# Full-length hnRNP R versus EGFP anti-HA pull-downs from human HEK293TN cells, without nuclease

Human HEK293TN cells were transfected with HA-tagged full-length hnRNP R or HA-tagged EGFP as a control. The cells were not irradiated, and proteins were purified from lysates with anti-HA beads without nuclease treatment. hnRNP R is an RNA-binding protein that matters for motoneuron development. Its full-length isoform carries an N-terminal acidic domain that a shorter splice isoform lacks.

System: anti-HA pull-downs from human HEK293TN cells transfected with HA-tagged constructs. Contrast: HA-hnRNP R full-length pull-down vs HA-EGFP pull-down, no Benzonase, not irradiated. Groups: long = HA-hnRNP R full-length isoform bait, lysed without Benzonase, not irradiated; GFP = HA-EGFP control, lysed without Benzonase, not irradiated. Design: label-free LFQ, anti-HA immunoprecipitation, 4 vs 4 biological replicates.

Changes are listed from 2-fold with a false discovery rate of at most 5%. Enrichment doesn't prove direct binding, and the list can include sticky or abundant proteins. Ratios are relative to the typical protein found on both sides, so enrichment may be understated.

Of 971 proteins tested, 1 was enriched.

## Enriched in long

| gene name | name | fold | q |
| --- | --- | --- | --- |
| Hnrnpr | Heterogeneous nuclear ribonucleoprotein Q | 25× | 0.008 |

The bait, hnRNP R, is clearly enriched over the EGFP control. Its recovery varied considerably between replicate pull-downs. Proteins were identified against mouse sequences, so gene and protein names are those of the mouse orthologues.